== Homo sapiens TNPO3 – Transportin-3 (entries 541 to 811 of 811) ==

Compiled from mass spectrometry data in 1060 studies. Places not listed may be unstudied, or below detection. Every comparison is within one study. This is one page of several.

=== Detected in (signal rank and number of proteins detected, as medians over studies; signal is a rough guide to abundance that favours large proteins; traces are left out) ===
• SK-HEP-1 cells [#2100 of 3600 (1 study)]
• iPSC-derived midbrain dopaminergic neurons [#2900 of 6800 (2 studies, 2800 to 3100)]
• cerebellum [#2100 of 3600 (2 studies, 2000 to 2200)]
• monocytes [#1900 of 2900 (2 studies)]
• HFFF-TERT fibroblasts [#2900 of 6900 (2 studies, 2600 to 3300)]
• skin [#2400 of 4700 (3 studies, 1700 to 2600)]
• SK-N-SH cells (Homo sapiens with Japanese encephalitis virus) [#2000 of 3200 (1 study)]
• lung tumor [#2700 of 5700 (4 studies, 2000 to 4100)]
• skull [#2300 of 4200 (2 studies, 1500 to 3100)]
• HFFF-TERT fibroblasts (Homo sapiens with Vaccinia virus) [#3000 of 6900 (2 studies, 2700 to 3300)]
• germinal vesicle oocytes [#2800 of 6000 (1 study)]
• kidney organoids [#2300 of 4200 (1 study)]
• HMEC-1 cells [#2100 of 3300 (1 study)]
• astrocytes (Homo sapiens with Human immunodeficiency virus 1 with Severe acute respiratory syndrome coronavirus 2) [#2700 of 5600 (1 study)]
• blastocyst [#2800 of 5800 (1 study)]
• skull bone marrow [#2400 of 4300 (1 study)]
• SK-N-SH cells (Homo sapiens with West Nile virus) [#2100 of 3200 (1 study)]
• SK-N-SH cells (Homo sapiens with Severe acute respiratory syndrome coronavirus 2) [#2500 of 4600 (1 study)]
• conventional CD4+ T cells [#2000 of 3000 (1 study)]
• entorhinal cortex [#2500 of 4800 (1 study)]
• NCI-H838 cells [#2100 of 3100 (1 study)]
• colon [#2400 of 4400 (4 studies, 2200 to 2800)]
• NIH:OVCAR-3 cells [#2600 of 4900 (1 study)]
• pelvis bone marrow [#2700 of 5500 (1 study)]
• ABC-1 cells [#2100 of 3300 (1 study)]
• HBEC3-KT cells [#2500 of 4600 (1 study)]
• HFF-1 cells (Homo sapiens with Monkeypox virus) [#2000 of 3000 (1 study)]
• SK-N-SH cells [#2100 of 3300 (1 study)]
• breast tumor [#2500 of 4600 (3 studies, 1800 to 2700)]
• middle temporal gyrus [#2100 of 3200 (1 study)]
• SNU-387 cells [#2900 of 6300 (2 studies, 2000 to 3900)]
• AGS cells [#2700 of 5300 (3 studies, 2200 to 3000)]
• EA.hy926 cells [#3300 of 7900 (2 studies, 3000 to 3600)]
• HFFF-TERT fibroblasts (Homo sapiens with Human betaherpesvirus 5) [#3100 of 7000 (2 studies, 3100 to 3200)]
• SKOV3-IP1 cells [#3000 of 6300 (1 study)]
• parietal cortex [#2300 of 3700 (1 study)]
• SCC61 cells [#2200 of 3300 (1 study)]
• anterior lens capsule [#2800 of 5500 (1 study)]
• Expi293F cells [#2200 of 3400 (1 study)]
• liver spheroids [#2900 of 5900 (1 study)]
• umbilical vein endothelial cells [#2800 of 5400 (3 studies, 1600 to 2900)]
• heart left ventricle [#3100 of 6800 (2 studies, 3000 to 3300)]
• bile duct [#2600 of 4600 (1 study)]
• VL-17A cells [#3000 of 6100 (1 study)]
• OKF6/TERT1 cells [#2400 of 4100 (1 study)]
• proximal tubular epithelial cells [#3000 of 6400 (1 study)]
• liver [#2700 of 4900 (15 studies, middle half 2300 to 3300)]
• N/TERT-1 keratinocytes [#3200 of 6900 (1 study)]
• jejunal mucosa [#3100 of 6400 (1 study)]
• LNCaP AI cells [#3100 of 6700 (1 study)]
• bone marrow stromal stem cells [#2300 of 3700 (1 study)]
• pancreatic neuroendocrine neoplasm [#3200 of 7000 (1 study)]
• sensorimotor cortex [#2200 of 3200 (1 study)]
• SQ20B cells [#2200 of 3200 (1 study)]
• temporal lobe [#2400 of 3800 (1 study)]
• colorectal tumor [#2800 of 5100 (4 studies, 1800 to 3400)]
• peripheral blood leukocytes [#2500 of 4100 (1 study)]
• WaGa cells (Homo sapiens with Merkel cell polyomavirus) [#2500 of 4200 (1 study)]
• glioblastoma stem cells [#2300 of 3400 (1 study)]
• bone marrow mesenchymal progenitor cells [#2300 of 3500 (1 study)]
• hepatocyte-like cells [#2200 of 3300 (1 study)]
• OMM2.3 cells [#2300 of 3300 (1 study)]
• HFFF2 cells [#3200 of 6700 (1 study)]
• cardiac organoids [#3200 of 6600 (1 study)]
• thyroid gland [#2500 of 4100 (2 studies, 2400 to 2600)]
• subcutaneous adipose tissue [#2500 of 3900 (1 study)]
• hepatocytes [#2600 of 4300 (4 studies, 1900 to 2900)]
• T-ALL cells [#2800 of 4800 (2 studies, 1400 to 4100)]
• JHOC-5 cells [#3300 of 6900 (2 studies, 2600 to 4000)]
• ERα-CALUX cells [#2700 of 4700 (1 study)]
• endothelial colony forming cells [#3700 of 8300 (1 study)]
• vertebra [#3000 of 5700 (1 study)]
• OV231 cells [#3400 of 7200 (1 study)]
• KM12C cells [#3300 of 6800 (1 study)]
• CA1 region of hippocampus [#3000 of 5300 (1 study)]
• jejunal enterocytes [#3200 of 6200 (1 study)]
• A431/CCKBR cells [#2400 of 3500 (1 study)]
• intermediate monocytes [#2700 of 4100 (1 study)]
• left ventricle [#3400 of 6700 (2 studies, 3100 to 3700)]
• frontal cortex [#3000 of 5100 (2 studies, 1800 to 4200)]
• stem cell-derived islets [#2800 of 4700 (1 study)]
• articular chondrocytes [#3500 of 7200 (1 study)]
• colorectal adenoma [#3000 of 5200 (2 studies, 2500 to 3500)]
• NBL-S cells [#2600 of 3900 (1 study)]
• AC16 cells (Homo sapiens with Severe acute respiratory syndrome coronavirus 2) [#2800 of 4400 (1 study)]
• stem cell-derived cardiomyocyte aggregates [#2700 of 4000 (1 study)]
• MUTZ-3 cells [#2800 of 4200 (1 study)]
• MDA-MB-415 cells [#2700 of 4000 (1 study)]
• perirhinal cortex [#3000 of 4900 (1 study)]
• urinary bladder [#2900 of 4600 (1 study)]
• breast [#3500 of 6600 (2 studies, 2600 to 4500)]
• iPSC-derived astrocytes [#3600 of 6900 (3 studies, 1800 to 3800)]
• prefrontal cortex [#4100 of 8500 (1 study)]
• LPS141 cells [#3600 of 6600 (1 study)]
• low-grade serous ovarian carcinoma cell lines [#3300 of 5500 (1 study)]
• Burkitt lymphoma tumor [#3100 of 4900 (1 study)]
• myocardium [#3500 of 6000 (1 study)]
• HFFF-TERT fibroblasts (Homo sapiens with human cytomegalovirus) [#3400 of 5800 (1 study)]
• fibroblasts (Homo sapiens with Human betaherpesvirus 5) [#3800 of 6900 (1 study)]
• valve interstitial cells [#3900 of 7600 (1 study)]
• skin organoid epidermis [#3800 of 7100 (1 study)]
• HK-2 cells (Homo sapiens with Severe acute respiratory syndrome coronavirus 2) [#3000 of 4300 (1 study)]
• tonsil [#3300 of 5000 (1 study)]
• cerebral cortex [#3500 of 5500 (4 studies, 880 to 4600)]
• EBC-1 cells [#4000 of 7100 (1 study)]
• dentate gyrus [#3400 of 4900 (1 study)]
• substantia nigra [#3500 of 5200 (1 study)]
• metastatic pancreatic ductal adenocarcinoma tumor [#4200 of 7000 (1 study)]
• iPSC-derived dopaminergic neurons [#4800 of 8800 (1 study)]
• PEO1 cells [#4200 of 6300 (1 study)]
• thoracic aorta [#4600 of 6800 (1 study)]

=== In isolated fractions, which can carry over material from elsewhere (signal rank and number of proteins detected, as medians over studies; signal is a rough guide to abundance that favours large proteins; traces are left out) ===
• SHEP21N cells, membranes [#69 of 3200 (1 study)]
• naive pluripotent stem cells, chromatin [#370 of 5600 (1 study)]
• ARH-77 cells, cell surface [#300 of 2500 (1 study)]
• L363 cells, cell surface [#330 of 3000 (1 study)]
• DiFi cells, extracellular nanoparticles [#230 of 1300 (1 study)]
• K562 cells, lysosomal insoluble fraction [#400 of 3600 (1 study)]
• HEK293 cells, cytosol [#500 of 3500 (1 study)]
• P493-6 cells, membranes [#450 of 2700 (1 study)]
• RT4 cells, amyloid fraction [#330 of 1300 (1 study)]
• K562 cells, NP-40-soluble fraction [#670 of 5400 (1 study)]
• MDA-MB-231 cells, sheddome supernatant [#440 of 2100 (1 study)]
• HT-1197 cells, amyloid fraction [#380 of 1500 (1 study)]
• MIA PaCa-2 cells, cell surface [#360 of 1300 (1 study)]
• MIA PaCa-2 cells, culture medium [#530 of 2600 (1 study)]
• HEK293T cells, FUS droplets [#510 of 2400 (1 study)]
• plasma cells, cell surface [#670 of 3500 (1 study)]
• fetal cortex cerebroids, insoluble extracellular matrix fraction [#580 of 2500 (1 study)]
• AMO-1 cells, cell surface [#670 of 3000 (2 studies, 400 to 940)]
• RPMI 8226 cells, cell surface [#750 of 3400 (1 study)]
• HEK293 cells, soluble fraction [#850 of 4300 (1 study)]
• EBV B lymphoblastoid cells, cell surface [#680 of 2700 (1 study)]
• HEK293F cells, sucrose cushion pellet [#600 of 2000 (1 study)]
• Huh7 cells, cytoplasm [#1000 of 5700 (1 study)]
• MM.1S cells, cell surface [#740 of 2900 (1 study)]
• PANC-1 cells, extracellular vesicles [#710 of 2500 (1 study)]
• BEL-1 cells, cell surface [#680 of 2300 (1 study)]
• iPSC-derived cortical neurons, insoluble fraction [#820 of 3200 (1 study)]
• MDS-L cells, nucleus [#720 of 2400 (1 study)]
• pancreatic cancer cell lines, cell surface [#940 of 3600 (1 study)]
• IMR-90 cells, insoluble fraction [#1400 of 7300 (1 study)]
• fibroblasts, cytosol (Homo sapiens with Murine respirovirus) [#1300 of 5900 (1 study)]
• virions (Zaire ebolavirus with Homo sapiens) [#990 of 3300 (1 study)]
• fibroblasts, cytosol [#1400 of 6100 (1 study)]
• LS1034 cells, culture medium [#1300 of 5700 (1 study)]
• angular gyrus, sarkosyl-insoluble fraction [#1900 of 7500 (1 study)]

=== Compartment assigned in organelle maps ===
• cytosol [U2OS cells, Flp-In 293 cells, HEK293 cells, SGBS adipocytes, SGBS preadipocytes, iNeurons, CFBE41o- cells, A549 cells]
• cytosol, including cytoskeleton [HCC827 cells, NCI-H322 cells]

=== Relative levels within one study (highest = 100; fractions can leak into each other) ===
• MM6 cells 100, Mono-Mac-6 cells 100, OCI-AML3 cells 98, PL-21 cells 88, down to KG-1a cells 29
• Jurkat cells 100, P12-ICHIKAWA cells 79, MOLT-16 cells 78, CCRF-CEM cells 74, down to Kasumi-10 cells 27
• induced pluripotent stem cells 100, iPSC-derived endothelial cells 37, HUVEC 37
• PLC/PRF/5 cells 100, HuH-1 cells 99, Huh7 cells 79, HuH-6 cells 74, down to HLF cells 48
• K562 cells 100, SK-MEL-2 cells 78, NCI-H1975 cells 58, Jurkat cells 56, down to LPS141 cells 36
• PANC-1 cells 100, AsPC-1 cells 75, MIA PaCa-2 cells 72, HPAC cells 72, down to SW1990 cells 49
• PH5CH-LTm cells 100, HuH-1 cells 77, PLC/PRF/5 cells 76, Huh7 cells 61, down to HLF cells 36
• OVSAHO cells 100, CaOV3 cells 91, KURAMOCHI cells 89, IGROV1 cells 86, down to SK-OV-3 cells 50
• fractions of neural stem cells: cytosol 100, whole 86, nucleus 38
• K562 cells 100, MOLM-16 cells 92, NOMO-1 cells 31
• fractions of MDA-MB-231 cells: blebbisomes 100, small extracellular vesicles 94, motile vesicles 84, large extracellular vesicles 48

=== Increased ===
• human 22Rv1 prostate cancer cells; PeS-9 (4 µM, 48 h) vs DMSO vehicle: quantified only in PeS-9 48 h (n=3)
• human 22Rv1 prostate cancer cells vs human RWPE-1 benign prostate epithelial cells; 22Rv1 prostate cancer cells vs benign RWPE-1 cells, both in MEM: 2.3× (n=3)
• surgically resected breast tissue from patients with triple-negative breast cancer; triple-negative breast tumor vs matched adjacent non-tumor tissue: 1.6× (n=9)
• human BT-549 breast cancer cells vs human MCF-10A breast epithelial cells; BT-549 triple-negative breast cancer cells vs non-tumorigenic MCF-10A cells: 3.2× (n=9)
• human Calu-3 cells; SARS-CoV-2 infection (24 h) vs mock: 1.7× (n=3)
• brain microvessels isolated from post-mortem human cortex; development group (neonates and infants) vs children and adults: 2.6× (n=10)
• primary chronic lymphocytic leukemia B cells from peripheral blood of patients, cultured ex vivo; 96 h after BCR stimulation vs before stimulation: 1.7× (n=6)
• human HCC827 lung adenocarcinoma cells; gefitinib-resistant HCC827/GR vs parental HCC827: 1.6× (n=3)
• human HEK293T cells; MG132 vs DMSO in cysteine-free medium: 2.3× (n=4)
• immature hepatocytes (day 16 of differentiation) derived from human embryonic stem cells; HNF4A DNA-binding domain deletion vs wild type, at day 16: 1.7× (n=4)
• human induced pluripotent stem cells 201B7 vs human dermal fibroblasts HDF1388 in culture; iPSC 201B7 vs parental dermal fibroblasts: 2.6× (n=3)
• lysosomes isolated by Lyso-IP from human K562 CRISPRi cells (total lysosomal extract); ATP6V1E1 knockdown vs non-targeting control: 1.3× (n=3)
• iPSC-derived kidney organoids at day 25 of differentiation; hypoxia (1% O2, 48 h) then 5-day normoxic recovery vs normoxia at day 25: 1.7× (n=4)
• liver tissue from patients with hepatocellular carcinoma; hepatocellular carcinoma tumor vs adjacent non-tumor tissue: 1.8× (n=124)
• formalin-fixed paraffin-embedded liver tissue from patients with hepatocellular carcinoma; lymphocyte-rich hepatocellular carcinoma vs adjacent normal tissue: 2.3× (n=13)
• human MDA-MB-231 triple-negative breast cancer cells; radioresistant vs parental (radiosensitive): 1.9× (n=3)
• human MDA-MB-231BR breast cancer cells; Plasmax vs DMEM culture medium: quantified only in Plasmax (n=3)
• formalin-fixed paraffin-embedded pancreas tissue from people; acinar cell carcinoma vs normal: 1.6× (n=9)
• formalin-fixed paraffin-embedded pancreas tissue from people; pancreatoblastoma vs normal: 1.9× (n=9)
• formalin-fixed paraffin-embedded pancreas tissue from people; pancreatic ductal adenocarcinoma vs normal: 1.9× (n=9)
• human PC3 prostate cancer cells vs human RWPE-1 benign prostate epithelial cells; PC3 prostate cancer cells vs benign RWPE-1 cells, both in MEM: 2.9× (n=3)
• human RD embryonal rhabdomyosarcoma cells; STAU1 knockdown vs control: 2.6× (n=3)
• human induced pluripotent stem cell-derived retinal pigment epithelium monolayers; 48 h after enzymatic dissociation vs undissociated monolayer: 1.3× (n=3)
• sonicate fluid from arthroplasty components removed at revision surgery from people; periprosthetic joint infection vs non-infectious arthroplasty failure: 2.8× (n=24)

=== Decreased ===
• primary human brain microvascular endothelial cells; paraquat (100 µM, 24 h) vs untreated: 2× (n=3)
• normal human dermal fibroblasts cultured in vitro; conversion into adipocyte-like cells vs non-converted fibroblasts: 2.9× (n=6)
• human neocortex-derived neuroepithelial stem cell cultures; 30 days of differentiation vs undifferentiated stem cells: 1.6× (n=3)
• human neocortex-derived neuroepithelial stem cell cultures; 60 days of differentiation vs undifferentiated stem cells: 1.9× (n=3)
• human neocortex-derived neuroepithelial stem cell cultures; 90 days of differentiation vs undifferentiated stem cells: 1.9× (n=3)
• human neocortex-derived neuroepithelial stem cell cultures; 120 days of differentiation vs undifferentiated stem cells: 2.6× (n=2)
• conditioned medium of human DiFi colorectal cancer cells; 3D bioreactor vs 2D plate culture, exomeres: 2.8× (n=3)
• conditioned medium of human DiFi colorectal cancer cells; 3D bioreactor vs 2D plate culture, supermeres: 7.4× (n=3)
• human HCT116 colorectal cancer cells; CSC-enriched spheroids in serum-free 3D culture vs adherent parental cells in serum-containing medium: 2.2× (n=3)
• human hematopoietic stem cells cultured ex vivo; day 11 vs day 7 of culture: 2.5× (n=4)
• human induced pluripotent stem cells undergoing hepatogenic differentiation; day 12 of hepatogenic differentiation vs day 0 undifferentiated: 2.7× (n=4)
• human induced pluripotent stem cells undergoing hepatogenic differentiation; day 12 of HC3X differentiation vs day 0 undifferentiated: 3.1× (n=4)
• human induced pluripotent stem cells undergoing hepatogenic differentiation; day 20 of HC3X differentiation vs day 0 undifferentiated: 4× (n=4)
• 3D spheroids of primary human hepatocytes; serum-free substitute vs fetal bovine serum at seeding, 3 weeks culture: 1.6× (n=4)
• human Hs578T breast cancer cells; CD44 siRNA knockdown vs control: 1.6× (n=3)
• human hTERT RPE-1 retinal pigment epithelial cells; ionizing radiation-induced senescence vs proliferating cells: 1.9× (n=4)
• human imBMEP-A immortalized bone marrow erythroid progenitor cells; day 7 vs day 0 of differentiation: 2.9× (n=8)
• induced hepatocytes differentiated from human iPSCs in culture vs human induced pluripotent stem cells; induced hepatocytes vs iPSCs, both control: 2.8× (n=5)
• human hiPSC-derived Ngn2-induced neurons vs human hiPSCs; Ngn2-induced neurons (18 days) vs hiPSCs: 2.3× (n=2)
• H9 human embryonic stem cells differentiating into induced neurons by NGN2 induction; day 2 vs day 0 of neuronal differentiation: 1.5× (n=2)
• H9 human embryonic stem cells differentiating into induced neurons by NGN2 induction; day 4 vs day 0 of neuronal differentiation: 1.6× (n=2)
• H9 human embryonic stem cells differentiating into induced neurons by NGN2 induction; day 6 vs day 0 of neuronal differentiation: 1.7× (n=2)
• H9 human embryonic stem cells differentiating into induced neurons by NGN2 induction; day 8 vs day 0 of neuronal differentiation: 2× (n=2); this study has 2 more such comparisons
• human iPSC-derived NGN2-induced glial-free excitatory neurons (igNeurons) differentiated from iPSCs; 9 days of differentiation vs undifferentiated iPSCs: 1.7× (n=3)
• human iPSC-derived NGN2-induced glial-free excitatory neurons (igNeurons) differentiated from iPSCs; day 40 neurons vs undifferentiated iPSCs: 2.2× (n=3)
• human iPSC-derived cardiomyocytes; day 60 vs day 5 of maturation, wild type: 4.7× (n=3)
• human iPSC-derived endothelial cells vs human induced pluripotent stem cells; iPSC-derived endothelial cells (day 21) vs undifferentiated iPSCs: 2.5× (n=3)
• human induced pluripotent stem cells differentiated into keratinocytes in culture; day 17 of differentiation vs day 0: 1.7× (n=5)
• human KOLF2.1J iPSCs differentiated into neurons in culture; day 7 of neuronal differentiation vs undifferentiated iPSCs: 1.7× (n=5)
• human KOLF2.1J iPSCs differentiated into neurons in culture; day 10 of neuronal differentiation vs undifferentiated iPSCs: 1.5× (n=5)
• human NGN3-inducible iPSC-derived neurons (NGN3m line) differentiated in culture; day 3 vs day 0 of doxycycline-induced NGN3 differentiation: 1.6× (n=3)
• human NGN3-inducible iPSC-derived neurons (NGN3m line) differentiated in culture; day 5 vs day 0 of doxycycline-induced NGN3 differentiation: 1.7× (n=3)
• human Ff-I01 iPSCs differentiated into hepatocyte-like cells in 2D culture; day 4 of differentiation vs day 0 iPSCs: 1.5× (n=2)
• human Ff-I01 iPSCs differentiated into hepatocyte-like cells in 2D culture; day 7 of differentiation vs day 0 iPSCs: 2.4× (n=3)
• human Ff-I01 iPSCs differentiated into hepatocyte-like cells in 2D culture; day 9 of differentiation vs day 0 iPSCs: 2.3× (n=3)
• human Ff-I01 iPSCs differentiated into hepatocyte-like cells in 2D culture; day 11 of differentiation vs day 0 iPSCs: 3.2× (n=3); this study has 3 more such comparisons
• membrane proteins from human lung adenocarcinoma cell lines; CL1-5 cell line vs CL1-0 cell line: 1.6× (n=3)
• human MCF7 breast cancer cells; tamoxifen-resistant (TAMR) vs parental, both serum-starved and unstimulated: 1.6× (n=3)
• human MDA-MB-231 breast cancer cells; CD44 siRNA knockdown vs control: 1.4× (n=3)
• human MDA-MB-231 breast cancer cells; palbociclib (7 days) vs DMSO, in serum-containing medium: 1.3× (n=2)
• human MDA-MB-231 breast cancer cells; WEHI-092 (6 h) vs DMSO: 1.6× (n=5)
• human MDA-MB-468 breast cancer cells; CD44 siRNA knockdown vs control: 1.4× (n=3)
• neural progenitor cells differentiated from human induced pluripotent stem cells vs human induced pluripotent stem cells; neural progenitor cells vs pluripotent stem cells: 2.4× (n=6)
• pancreatic cells differentiated in vitro from human embryonic stem cell line HUES8; day 59 duct-like organoids vs day 13 pancreatic progenitors: 1.4× (n=3)
• human ReNcell neural stem cells differentiated into neurons; day 18 vs day 0 of neuronal induction, 2D culture: 1.3× (n=2)
• human SH-SY5Y neuroblastoma cells; retinoic acid in 10% FBS for 6 days vs undifferentiated: 1.6× (n=3)
• culture supernatant of human THP-1 cells; TNF plus cycloheximide (24 h) vs before treatment: 2.7× (n=4)
• culture supernatant of human U937 cells; TNF plus Smac mimetic plus IDN-6556 (3 h) vs untreated: 2× (n=4)
• human WI-38 fibroblast cells; aging vs control: 2.2×

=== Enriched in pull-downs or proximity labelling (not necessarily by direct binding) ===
• anti-HA pull-downs from human A549 cells expressing HA-tagged viral proteins; HA-SARS-CoV-2 NSP6 pull-down vs control pull-down: 3.3× (n=4)
• anti-V5 pull-downs from human A549 cells expressing doxycycline-induced V5-tagged proteins; V5-FFAR2 pull-down vs V5-EGFP pull-down, both after IFNα: quantified only in FFAR2 IFN (n=3)
• anti-CK1α immunoprecipitates from human cultured cells; wild-type (0 h) CK1α pull-down vs CK1α knockout: 2× (n=4)
• anti-CK1α immunoprecipitates from human cultured cells; wild-type (2 h) CK1α pull-down vs CK1α knockout: 2.2× (n=4)
• streptavidin pull-downs of biotinylated proteins from fixed human cultured cells; 45S rRNA FISH+ labeling vs control: 3.2× (n=3)
• streptavidin pull-downs of biotinylated proteins from human Flp-In T-REx 293 cells expressing FLAG-TurboID constructs; FLAG-TurboID-UPF1 vs FLAG-TurboID alone, in SMG7 knockout cells with SMG5 knockdown: quantified only in UPF1 KO+SMG5 KD (n=3)
• streptavidin pull-downs from human HCT116 cells; RPN11-tag pull-down vs untagged wild-type control, both crosslinked: 2.1× (n=2)
• Sec61b pull-downs from human HEK293 cells; wild-type Sec61b pull-down vs control pull-down: 68× (n=2)
• Sec61b pull-downs from human HEK293 cells; wild-type Sec61b pull-down with ER stress-inducing drug vs control pull-down: 69× (n=2)
• anti-GFP pull-downs from human HEK293 cells expressing ZCCHC4-GFP vs anti-GFP pull-downs from human HEK293 cells expressing GFP; ZCCHC4-GFP pull-down vs GFP alone: quantified only in ZCCHC4-GFP (n=6)
• anti-GFP pull-downs from whole cell lysates of human HEK293 cells; STIM1-GFP pull-down vs GFP alone: quantified only in WCL STIM1-GFP (n=3)
• streptavidin pull-downs of miniTurbo proximity labelling in human Flp-In T-REx 293 cells; LYN-miniTurbo pull-down vs GFP-miniTurbo, both DMSO: 6.5× (n=3)
• immunoprecipitates from RIPK2-knockout human HEK293T cells transfected with RIPK2 constructs; anti-FLAG pull-down of 3xFLAG-RIPK2 vs IgG control pull-down: quantified only in RIPK2-FLAG (n=4)
• GFP-Trap pull-downs from human HEK293T cells transiently expressing split-Venus constructs; ARL6IP1 homodimer (V1-ARL6IP1/V2-ARL6IP1) pull-down vs Venus control: 3× (n=3)
• GFP-Trap pull-downs from human HEK293T cells transiently expressing split-Venus constructs; ARL6IP1-FAM134B heterodimer (V1-ARL6IP1/V2-FAM134B) pull-down vs Venus control: 5.1× (n=3)
• pull-downs of SFB-tagged proteins from human HEK293T cells; SFB-FAM134B pull-down vs SFB-empty pull-down, both with non-targeting siRNA: 5× (n=3)
• ChIP pull-downs of crosslinked chromatin from human Jurkat cells; MYB ChIP vs IgG ChIP, both DMSO-treated: 3.1× (n=4)
• anti-FLAG pull-downs from human MDA-MB-231 cells; Flag-UBL3 pull-down vs Flag empty vector: 410× (n=3)
• anti-FLAG pull-downs from human MDA-MB-231 cells; Flag-UBL3 pull-down vs Flag-UBL3 C113/114A mutant pull-down: 320× (n=3)
• anti-Flag pull-downs from human SW620 colorectal cancer cells; SLAP-Flag pull-down vs control pull-down: 4.1× (n=3)
• anti-GFP pull-downs from human U2OS cells; GFP-FAM134B pull-down vs GFP alone: 4.5× (n=3)

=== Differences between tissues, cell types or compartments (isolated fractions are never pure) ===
• Homo sapiens CD4+ T cells; nucleus vs cytosol, resting cells: 3.6× lower (n=3)
• Homo sapiens CD4+ T cells; membrane/organelle fraction vs cytosol, resting cells: 3.2× lower (n=3)
• conditioned medium of human DiFi colorectal cancer cells; supermeres vs extracellular vesicle pellet, 3D culture: 12× lower (n=3)
• Homo sapiens; embryonic stem cells vs foreskin fibroblasts: 1.9× higher (n=3)
• Homo sapiens; fibroblasts vs embryonic stem cells: 1.5× lower (n=3)
• Homo sapiens; fibroblasts vs iPSCs: 1.5× lower (n=3)
• Homo sapiens; foreskin fibroblasts vs H9 embryonic stem cells: 1.4× lower (n=3)
• Homo sapiens; foreskin fibroblasts vs HS980 embryonic stem cells: 1.4× lower (n=3)
• Homo sapiens foreskin fibroblasts; nuclear vs cytoplasmic fraction, mock-infected: 4.1× lower (n=3)
• human HEK293T cells expressing cleavable epitope-tagged REEP5; microsomes vs cell lysate: 1.3× lower (n=3)
• Homo sapiens; HUVECs vs iPSCs: 2.7× lower (n=3)
• Homo sapiens; hiPS cells vs HEK293 cells, both carrying inducible KRAB-dCas9: 1.6× higher (n=3)
• Homo sapiens; liver sinusoidal endothelial cells vs hepatocytes: 3.2× higher (n=3)
• human neural stem cells; nucleus vs whole cell input: 2.1× lower (n=4)
• human neural stem cells; nucleus vs cytosol: 2.6× lower (n=4)
• Homo sapiens; PC3 vs 22RV1 cells, both vehicle controls in full medium: 2.3× higher (n=2)
• Homo sapiens; RKO cells vs iPSCs: 1.5× higher (n=3)
• laser-microdissected formalin-fixed post-mortem human brain tissue; white matter vs cortex in control brain: 2.1× lower (n=3)